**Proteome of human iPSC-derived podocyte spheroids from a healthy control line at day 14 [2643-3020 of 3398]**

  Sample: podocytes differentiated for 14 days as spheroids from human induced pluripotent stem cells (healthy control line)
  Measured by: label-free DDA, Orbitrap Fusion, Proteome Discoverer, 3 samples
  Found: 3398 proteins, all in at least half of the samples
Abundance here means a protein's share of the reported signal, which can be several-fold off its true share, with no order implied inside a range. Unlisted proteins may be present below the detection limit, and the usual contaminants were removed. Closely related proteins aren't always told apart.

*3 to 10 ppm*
Multidrug resistance-associated protein 1 (ABCC1); Abl interactor 1 (ABI1); Prostatic acid phosphatase (ACP3); Acyl-CoA synthetase short-chain family member 3, mitochondrial (ACSS3); Adhesion G protein-coupled receptor L2 (ADGRL2); 2-aminoethanethiol dioxygenase (ADO); ADP-dependent glucokinase (ADPGK); Axin interactor, dorsalization-associated protein (AIDA); AH receptor-interacting protein (AIP); A-kinase anchor protein 13 (AKAP13); Anoctamin-10 (ANO10); AP-3 complex subunit sigma-1 (AP3S1); Methylthioribulose-1-phosphate dehydratase (APIP); DNA dC->dU-editing enzyme APOBEC-3C (APOBEC3C); MICOS complex subunit MIC27 (APOOL); Serine/threonine-protein kinase A-Raf (ARAF); Arf-GAP with Rho-GAP domain, ANK repeat and PH domain-containing protein 1 (ARAP1); Rho guanine nucleotide exchange factor 1 (ARHGEF1); Rho guanine nucleotide exchange factor 40 (ARHGEF40); Armadillo repeat-containing X-linked protein 2 (ARMCX2); cAMP-regulated phosphoprotein 19 (ARPP19); Activating signal cointegrator 1 complex subunit 3 (ASCC3); Histone chaperone ASF1B (ASF1B).
Ubiquitin-like-conjugating enzyme ATG3 (ATG3); V-type proton ATPase subunit S1 (ATP6AP1); Aurora kinase B (AURKB); BRISC and BRCA1-A complex member 2 (BABAM2); Bromodomain adjacent to zinc finger domain protein 1A (BAZ1A); 2-oxoisovalerate dehydrogenase subunit beta, mitochondrial (BCKDHB); Breakpoint cluster region protein (BCR); BET1 homolog (BET1); BH3-interacting domain death agonist (BID); Zinc finger protein basonuclin-1 (BNC1); Lys-63-specific deubiquitinase BRCC36 (BRCC3); Bromodomain-containing protein 1 (BRD1); Breast cancer metastasis-suppressor 1-like protein (BRMS1L); Bromodomain and PHD finger-containing protein 3 (BRPF3); UPF0449 protein C19orf25 (C19orf25); UPF0669 protein C6orf120 (C6orf120); Calpastatin (CAST); E3 ubiquitin-protein ligase CBL (CBL); Mitochondrial potassium channel (CCDC51); Cyclin-dependent kinase 6 (CDK6); CDKN2A-interacting protein (CDKN2AIP); Ceramide transfer protein (CERT1); Small ribosomal subunit protein mS37 (CHCHD1).
Serine/threonine-protein kinase Chk1 (CHEK1); Charged multivesicular body protein 3 (CHMP3); Charged multivesicular body protein 5 (CHMP5); Probable cytosolic iron-sulfur protein assembly protein CIAO1 (CIAO1); CLIP-associating protein 2 (CLASP2); Clathrin interactor 1 (CLINT1); Clustered mitochondria protein homolog (CLUH); Cap-specific mRNA (nucleoside-2'-O-)-methyltransferase 1 (CMTR1); Bifunctional coenzyme A synthase (COASY); Coilin (COIL); COP9 signalosome complex subunit 7a (COPS7A); 2-methoxy-6-polyprenyl-1,4-benzoquinol methylase, mitochondrial (COQ5); Ubiquinone biosynthesis protein COQ9, mitochondrial (COQ9); Coronin-1A (CORO1A); Serine/threonine-protein phosphatase CPPED1 (CPPED1); Carboxypeptidase Q (CPQ); Carbamoyl-phosphate synthase [ammonia], mitochondrial (CPS1); CREB-binding protein (CREBBP); Cysteine-rich protein 2 (CRIP2); Quinone oxidoreductase-like protein 1 (CRYZL1); Procathepsin L (CTSL); Cullin-7 (CUL7); Spliceosome-associated protein CWC15 homolog (CWC15).
Pre-mRNA-splicing factor CWC22 homolog (CWC22); Spliceosome-associated protein CWC27 homolog (CWC27); Cytochrome P450 20A1 (CYP20A1); Lariat debranching enzyme (DBR1); Deoxycytidine kinase (DCK); mRNA-decapping enzyme 1A (DCP1A); dCTP pyrophosphatase 1 (DCTPP1); DCN1-like protein 1 (DCUN1D1); Probable ATP-dependent RNA helicase DDX41 (DDX41); Dimethyladenosine transferase (DIMT1); DIS3-like exonuclease 2 (DIS3L2); Disks large homolog 3 (DLG3); DNA methyltransferase 1-associated protein 1 (DMAP1); DnaJ homolog subfamily B member 6 (DNAJB6); Mitochondrial import inner membrane translocase subunit TIM14 (DNAJC19); DnaJ homolog subfamily C member 3 (DNAJC3); DnaJ homolog subfamily C member 5 (DNAJC5); Dynamin-1 (DNM1); Dystonin (DST); Nondiscriminating glutamyl-tRNA synthetase EARS2, mitochondrial (EARS2); Enhancer of mRNA-decapping protein 3 (EDC3); Polycomb protein EED (EED); Eukaryotic translation elongation factor 1 epsilon-1 (EEF1E1).
EF-hand domain-containing protein D2 (EFHD2); Ephrin-B3 (EFNB3); Eukaryotic translation initiation factor 4 gamma 3 (EIF4G3); EARP and GARP complex-interacting protein 1 (EIPR1); ELAV-like protein 4 (ELAVL4); Engulfment and cell motility protein 2 (ELMO2); Elongator complex protein 1 (ELP1); Ephrin type-A receptor 4 (EPHA4); Ephrin type-B receptor 3 (EPHB3); Epsin-1 (EPN1); ELKS/Rab6-interacting/CAST family member 1 (ERC1); Electron transfer flavoprotein-ubiquinone oxidoreductase, mitochondrial (ETFDH); Exocyst complex component 1 (EXOC1); Exocyst complex component 7 (EXOC7); Exosome complex component CSL4 (EXOSC1); Exosome complex component RRP40 (EXOSC3); F-box only protein 22 (FBXO22); F-box/WD repeat-containing protein 8 (FBXW8); FH1/FH2 domain-containing protein 1 (FHOD1); Peptidyl-prolyl cis-trans isomerase FKBP14 (FKBP14); Leucine-rich repeat transmembrane protein FLRT3 (FLRT3); Fibronectin (FN1); Focadhesin (FOCAD).
Forkhead box protein P1 (FOXP1); Forkhead box protein P4 (FOXP4); Tissue alpha-L-fucosidase (FUCA1); Plasma alpha-L-fucosidase (FUCA2); Gamma-aminobutyric acid receptor-associated protein-like 2 (GABARAPL2); GA-binding protein alpha chain (GABPA); Transcription factor GATA-6 (GATA6); Ganglioside-induced differentiation-associated protein 1 (GDAP1); GRB10-interacting GYF protein 2 (GIGYF2); Guanine nucleotide-binding protein G(i) subunit alpha-1 (GNAI1); Nucleolar GTP-binding protein 2 (GNL2); Glucosamine 6-phosphate N-acetyltransferase (GNPNAT1); G-patch domain and KOW motifs-containing protein (GPKOW); GPN-loop GTPase 1 (GPN1); Golgi pH regulator A (GPR89A); GRIP1-associated protein 1 (GRIPAP1); G-rich sequence factor 1 (GRSF1); Glycogen synthase kinase-3 alpha (GSK3A); Eukaryotic peptide chain release factor GTP-binding subunit ERF3A (GSPT1); Glutathione S-transferase C-terminal domain-containing protein (GSTCD); Transcription initiation factor IIB (GTF2B); General transcription factor IIF subunit 1 (GTF2F1); Glucoside xylosyltransferase 1 (GXYLT1).
Histidine--tRNA ligase, mitochondrial (HARS2); Histone deacetylase 8 (HDAC8); HLA class I histocompatibility antigen, A alpha chain (HLA-A); Homer protein homolog 3 (HOMER3); Homeobox protein Hox-A10 (HOXA10); HCLS1-binding protein 3 (HS1BP3); (3R)-3-hydroxyacyl-CoA dehydrogenase (HSD17B8); Heat shock 70 kDa protein 12B (HSPA12B); Heat shock 70 kDa protein 14 (HSPA14); Serine protease HTRA2, mitochondrial (HTRA2); Isocitrate dehydrogenase [NAD] subunit beta, mitochondrial (IDH3B); Immunoglobulin-binding protein 1 (IGBP1); Inositol polyphosphate 1-phosphatase (INPP1); Phosphatidylinositol 3,4,5-trisphosphate 5-phosphatase 2 (INPPL1); Integrator complex subunit 1 (INTS1); Integrator complex subunit 7 (INTS7); Interferon regulatory factor 2-binding protein 2 (IRF2BP2); Integrin alpha-8 (ITGA8); Intersectin-1 (ITSN1); Histone acetyltransferase KAT8 (KAT8); Kinesin-like protein KIF20A (KIF20A); Kinesin-like protein KIFC1 (KIFC1); Importin subunit alpha-5 (KPNA1).
L-2-hydroxyglutarate dehydrogenase, mitochondrial (L2HGDH); LanC-like protein 2 (LANCL2); Protein LBH (LBH); Inner nuclear membrane protein Man1 (LEMD3); Legumain (LGMN); Lipase maturation factor 2 (LMF2); Protein LSM14 homolog B (LSM14B); m-AAA protease-interacting protein 1, mitochondrial (MAIP1); Beta-mannosidase (MANBA); MAP kinase-activated protein kinase 2 (MAPKAPK2); Acyl-coenzyme A thioesterase MBLAC2 (MBLAC2); Membrane-bound acylglycerophosphatidylinositol O-acyltransferase MBOAT7 (MBOAT7); Chromatin modification-related protein MEAF6 (MEAF6); Mediator of RNA polymerase II transcription subunit 23 (MED23); Mediator of RNA polymerase II transcription subunit 30 (MED30); Mediator of RNA polymerase II transcription subunit 4 (MED4); Protein MEMO1 (MEMO1); 7SK snRNA methylphosphate capping enzyme (MEPCE); N(6)-adenosine-methyltransferase catalytic subunit METTL3 (METTL3); Protein AF1q (MLLT11); Corrinoid adenosyltransferase MMAB (MMAB); U3 small nucleolar ribonucleoprotein protein MPP10 (MPHOSPH10); M-phase phosphoprotein 6 (MPHOSPH6).
MAGUK p55 subfamily member 2 (MPP2); Large ribosomal subunit protein uL16m (MRPL16); Large ribosomal subunit protein mL48 (MRPL48); Large ribosomal subunit protein mL62 (MRPL58); Small ribosomal subunit protein uS11m (MRPS11); Small ribosomal subunit protein bS21m (MRPS21); Small ribosomal subunit protein bS6m (MRPS6); Ribosome-recycling factor, mitochondrial (MRRF); Methylsterol monooxygenase 1 (MSMO1); Unconventional myosin-Id (MYO1D); N-acetylated-alpha-linked acidic dipeptidase 2 (NAALAD2); NGFI-A-binding protein 1 (NAB1); Gamma-soluble NSF attachment protein (NAPG); ATP-dependent (S)-NAD(P)H-hydrate dehydratase (NAXD); NADH dehydrogenase [ubiquinone] 1 beta subcomplex subunit 8, mitochondrial (NDUFB8); Neurofilament light polypeptide (NEFL); Serine/threonine-protein kinase Nek9 (NEK9); Ribosome quality control complex subunit NEMF (NEMF); Neogenin (NEO1); Cysteine desulfurase (NFS1); Nuclear transcription factor Y subunit alpha (NFYA); Neuroguidin (NGDN); Notchless protein homolog 1 (NLE1).
Neuroligin-4, X-linked (NLGN4X); Nucleolar protein 11 (NOL11); Nucleolar protein 4-like (NOL4L); Polynucleotide 5'-hydroxyl-kinase NOL9 (NOL9); BDNF/NT-3 growth factors receptor (NTRK2); Origin recognition complex subunit 5 (ORC5); Oxysterol-binding protein-related protein 11 (OSBPL11); tRNA N6-adenosine threonylcarbamoyltransferase (OSGEP); Ubiquitin thioesterase otulin (OTULIN); Prolyl 3-hydroxylase 2 (P3H2); POZ-, AT hook-, and zinc finger-containing protein 1 (PATZ1); Lymphokine-activated killer T-cell-originated protein kinase (PBK); Pre-B-cell leukemia transcription factor 2 (PBX2); Pterin-4-alpha-carbinolamine dehydratase 2 (PCBD2); PCI domain-containing protein 2 (PCID2); Prenylcysteine oxidase 1-like (PCYOX1L); cGMP-specific 3',5'-cyclic phosphodiesterase (PDE5A); PDZ and LIM domain protein 5 (PDLIM5); Pyridoxal-dependent decarboxylase domain-containing protein 1 (PDXDC1); Peroxisomal targeting signal 1 receptor (PEX5); Glycerol-3-phosphate phosphatase (PGP); E3 SUMO-protein ligase PIAS1 (PIAS1); Phosphatidylinositol-binding clathrin assembly protein (PICALM).
Phosphatidylinositol 3-kinase catalytic subunit type 3 (PIK3C3); Phosphatidylinositol 5-phosphate 4-kinase type-2 alpha (PIP4K2A); PITH domain-containing protein 1 (PITHD1); DNA polymerase alpha catalytic subunit (POLA1); DNA polymerase delta subunit 3 (POLD3); DNA-directed RNA polymerase I subunit RPA1 (POLR1A); Protein O-mannose kinase (POMK); Phosphopantothenate--cysteine ligase (PPCS); Liprin-beta-1 (PPFIBP1); RING-type E3 ubiquitin-protein ligase PPIL2 (PPIL2); Protein phosphatase inhibitor 2 (PPP1R2); Neurabin-2 (PPP1R9B); Serine/threonine-protein phosphatase 4 regulatory subunit 2 (PPP4R2); DNA primase small subunit (PRIM1); 5'-AMP-activated protein kinase catalytic subunit alpha-1 (PRKAA1); 5'-AMP-activated protein kinase subunit beta-1 (PRKAB1); cAMP-dependent protein kinase catalytic subunit beta (PRKACB); cAMP-dependent protein kinase type II-beta regulatory subunit (PRKAR2B); Pre-mRNA-splicing factor 38B (PRPF38B); Peripherin (PRPH); Phosphoribosyl pyrophosphate synthase-associated protein 1 (PRPSAP1); Protein PRRC2C (PRRC2C); Prostaglandin F2 receptor negative regulator (PTGFRN).
Tyrosine-protein phosphatase non-receptor type 23 (PTPN23); Tyrosine-protein phosphatase non-receptor type 6 (PTPN6); Receptor-type tyrosine-protein phosphatase S (PTPRS); Transcriptional activator protein Pur-alpha (PURA); Pseudouridylate synthase 1 homolog (PUS1); Paxillin (PXN); Ras-related protein Rab-2B (RAB2B); Ras-related protein Rab-3C (RAB3C); Ras-related protein Rab-5A (RAB5A); Rab GTPase-binding effector protein 1 (RABEP1); Ras-related protein Rap-2b (RAP2B); Ras-related protein Rap-2c (RAP2C); RNA-binding protein 45 (RBM45); RNA-binding protein 5 (RBM5); RNA binding motif protein, X-linked-like-1 (RBMXL1); RNA-binding protein with multiple splicing 2 (RBPMS2); RNA 3'-terminal phosphate cyclase-like protein (RCL1); REST corepressor 1 (RCOR1); Retinol dehydrogenase 14 (RDH14); Transcription factor RFX3 (RFX3); Telomere-associated protein RIF1 (RIF1); RAB7A-interacting MON1-CCZ1 complex subunit 1 (RIMOC1); E3 ubiquitin-protein ligase RING1 (RING1).
Ribosomal oxygenase 1 (RIOX1); Regulator of microtubule dynamics protein 3 (RMDN3); Required for meiotic nuclear division protein 1 homolog (RMND1); E3 ubiquitin-protein ligase RNF114 (RNF114); mRNA-capping enzyme (RNGTT); Rho-associated protein kinase 2 (ROCK2); RNA polymerase II-associated protein 3 (RPAP3); Ribonuclease P protein subunit p30 (RPP30); Ras-related protein R-Ras2 (RRAS2); Sal-like protein 4 (SALL4); SR-related and CTD-associated factor 8 (SCAF8); Secretory carrier-associated membrane protein 1 (SCAMP1); Sec1 family domain-containing protein 2 (SCFD2); Protein sidekick-2 (SDK2); Protein transport protein Sec24D (SEC24D); Sentrin-specific protease 3 (SENP3); Histone-lysine N-methyltransferase SETMAR (SETMAR); Vesicle transport protein SFT2C (SFT2D3); Sigma non-opioid intracellular receptor 1 (SIGMAR1); Superkiller complex protein 2 (SKIC2); Solute carrier family 12 member 2 (SLC12A2); Schlafen family member 5 (SLFN5); Sphingomyelin phosphodiesterase (SMPD1).
Histone-lysine N-methyltransferase SMYD3 (SMYD3); SNARE-associated protein Snapin (SNAPIN); Sorting nexin-4 (SNX4); Sorbin and SH3 domain-containing protein 1 (SORBS1); Sperm-associated antigen 7 (SPAG7); Protein spinster homolog 1 (SPNS1); SPRY domain-containing protein 4 (SPRYD4); Squalene monooxygenase (SQLE); Signal recognition particle receptor subunit alpha (SRPRA); Single-stranded DNA-binding protein 3 (SSBP3); Signal transducer and activator of transcription 2 (STAT2); Signal transducer and activator of transcription 3 (STAT3); Signal transducer and activator of transcription 5B (STAT5B); Serine/threonine-protein kinase 3 (STK3); Striatin-4 (STRN4); Syntaxin-5 (STX5); Supervillin (SVIL); Switch-associated protein 70 (SWAP70); Translational activator of cytochrome c oxidase 1 (TACO1); Phosphatidate cytidylyltransferase, mitochondrial (TAMM41); TRPM8 channel-associated factor 1 (TCAF1); Ribosome quality control complex subunit TCF25 (TCF25); Tuftelin-interacting protein 11 (TFIP11).
Transforming growth factor beta-2 proprotein (TGFB2); THAP domain-containing protein 11 (THAP11); THO complex subunit 7 (THOC7); Thy-1 membrane glycoprotein (THY1); Triokinase/FMN cyclase (TKFC); Transducin-like enhancer protein 3 (TLE3); Serine/threonine-protein kinase tousled-like 2 (TLK2); Transmembrane emp24 domain-containing protein 1 (TMED1); Transmembrane protein 126A (TMEM126A); Putative divalent cation/proton antiporter TMEM165 (TMEM165); Trimethyllysine dioxygenase, mitochondrial (TMLHE); Poly [ADP-ribose] polymerase tankyrase-2 (TNKS2); Transportin-2 (TNPO2); Toll-interacting protein (TOLLIP); TOX high mobility group box family member 4 (TOX4); EKC/KEOPS complex subunit TP53RK (TP53RK); Tubulin polymerization-promoting protein family member 3 (TPPP3); E3 ubiquitin-protein ligase TRIM71 (TRIM71); TRIO and F-actin-binding protein (TRIOBP); E3 ubiquitin-protein ligase TRIP12 (TRIP12); Transformation/transcription domain-associated protein (TRRAP); Tetratricopeptide repeat protein 38 (TTC38); Tetratricopeptide repeat protein 5 (TTC5).
UDP-N-acetylhexosamine pyrophosphorylase (UAP1); UBX domain-containing protein 4 (UBXN4); Ufm1-specific protease 2 (UFSP2); Protein unc-13 homolog C (UNC13C); Uracil-DNA glycosylase (UNG); Ubiquitin carboxyl-terminal hydrolase 48 (USP48); Protein VAC14 homolog (VAC14); Vesicle-associated membrane protein 2 (VAMP2); Protein virilizer homolog (VIRMA); Vacuolar protein sorting-associated protein 18 homolog (VPS18); Vacuolar protein-sorting-associated protein 36 (VPS36); Vacuolar protein sorting-associated protein 53 homolog (VPS53); Actin-binding protein WASF1 (WASF1); Actin-binding protein WASF2 (WASF2); WD repeat and FYVE domain-containing protein 1 (WDFY1); WD repeat-containing protein 26 (WDR26); WD repeat-containing protein 3 (WDR3); WD repeat-containing protein 37 (WDR37); WD repeat-containing protein 43 (WDR43); tRNA (34-2'-O)-methyltransferase regulator WDR6 (WDR6); WD repeat-containing protein 75 (WDR75); WD repeat domain phosphoinositide-interacting protein 2 (WIPI2); Xaa-Pro aminopeptidase 3 (XPNPEP3).
Exportin-T (XPOT); DNA repair protein XRCC4 (XRCC4); Y-box-binding protein 3 (YBX3); Protein YIF1B (YIF1B); YTH domain-containing protein 1 (YTHDC1); Zinc finger CCCH domain-containing protein 15 (ZC3H15); Zinc finger CCCH domain-containing protein 4 (ZC3H4); Zinc fingers and homeoboxes protein 2 (ZHX2); Zinc finger MYM-type protein 4 (ZMYM4); Zinc-regulated GTPase metalloprotein activator 1F (ZNG1F).